## Fecal polar metabolites in AOM/DSS mice with a human donor microbiome: ketogenic versus standard diet

C57BL/6 mice were antibiotic-treated and colonized with a pooled human stool microbiome, then given azoxymethane plus repeated cycles of dextran sulfate sodium (AOM/DSS) to induce colorectal tumours. After the last DSS cycle, half the mice were switched to a ketogenic diet, which is very high in fat and almost free of carbohydrate, and the rest stayed on standard chow. Fecal pellets were profiled by untargeted HILIC LC-MS.

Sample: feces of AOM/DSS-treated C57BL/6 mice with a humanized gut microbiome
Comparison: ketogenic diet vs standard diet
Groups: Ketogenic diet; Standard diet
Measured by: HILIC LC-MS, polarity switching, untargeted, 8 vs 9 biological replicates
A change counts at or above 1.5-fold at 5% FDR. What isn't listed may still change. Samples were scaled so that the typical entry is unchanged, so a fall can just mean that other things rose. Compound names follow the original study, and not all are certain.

Of 66 compounds tested, 4 were higher and 13 lower in “Ketogenic diet” than in “Standard diet”.

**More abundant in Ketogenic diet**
Asparagine; 24x, q=1e-07
Cytidine; 2.6x, q=0.0007
Isoleucine; 2x, q=0.01
Cytosine; 1.9x, q=0.04

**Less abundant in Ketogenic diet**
Indole-3-glyoxylic acid; 79x, q=4e-10
3-(4-Hydroxyphenyl)propionic acid; 25x, q=0.0001
4-Hydroxyproline; 18x, q=9e-09
Hexose; 15x, q=0.0001
Succinic acid; 9.5x, q=0.0001
UMP; 6.7x, q=0.02
Betaine; 4.3x, q=0.001
Quinaldic acid; 2.9x, q=0.002
Malic acid; 2.5x, q=0.01
Fumaric acid; 2.4x, q=0.03
Citramalic acid; 2x, q=0.01
Guanine; 1.8x, q=0.04
Uridine; 1.7x, q=0.03

Hexose falls about 15-fold on the ketogenic diet, as expected when dietary carbohydrate is withdrawn. Betaine and 3-(4-hydroxyphenyl)propionic acid, a microbial product of plant polyphenols, also fall, as does succinate, a product of carbohydrate fermentation. The two diets differ in many ingredients, so these shifts combine direct dietary input with changes in the gut microbiota.